## Human cytomegalovirus Protein UL29/28 (UL29)

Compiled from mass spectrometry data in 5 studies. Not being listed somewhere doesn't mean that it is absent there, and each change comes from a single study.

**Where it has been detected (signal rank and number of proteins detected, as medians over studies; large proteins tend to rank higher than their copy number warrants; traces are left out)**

* fibroblasts (Homo sapiens with Human betaherpesvirus 5): rank 1400 of 6900 (1 study)
* HFFF2 cells (Homo sapiens with Human betaherpesvirus 5): rank 1500 of 6800 (1 study)
* fibroblasts (Homo sapiens with human cytomegalovirus): rank 1600 of 6600 (1 study)
* HFFF-TERT fibroblasts (Homo sapiens with Human betaherpesvirus 5): rank 2000 of 7000 (2 studies, 1600 to 2500)
* HFFF-TERT fibroblasts (Homo sapiens with human cytomegalovirus): rank 1900 of 5800 (1 study)